**Nsd2 – Nuclear receptor binding SET domain protein 2 in Rattus norvegicus [D4A9J4]**

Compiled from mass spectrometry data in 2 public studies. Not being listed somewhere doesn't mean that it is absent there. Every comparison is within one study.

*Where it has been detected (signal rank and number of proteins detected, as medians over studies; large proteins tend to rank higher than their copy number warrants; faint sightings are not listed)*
• heart primordium  rank 1100 of 7200 (1 study)
• primitive heart tube  rank 2000 of 7100 (1 study)
• INS-1E cells  rank 3000 of 10000 (1 study)

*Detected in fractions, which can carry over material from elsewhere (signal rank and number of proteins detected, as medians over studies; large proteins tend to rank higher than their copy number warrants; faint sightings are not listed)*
• INS-1E cells, nucleus  rank 870 of 9300 (1 study)
• INS-1E cells, membranes  rank 2400 of 9300 (1 study)

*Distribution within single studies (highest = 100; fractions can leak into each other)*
• fractions of INS-1E cells: nucleus 100, membranes 16, whole 13, cytoplasm 3

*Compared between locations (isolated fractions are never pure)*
• Rattus norvegicus INS-1E cells | cytoplasm vs total lysate | 6.8× lower (n=3)
• Rattus norvegicus INS-1E cells | nucleus vs total lysate | 7.3× higher (n=3)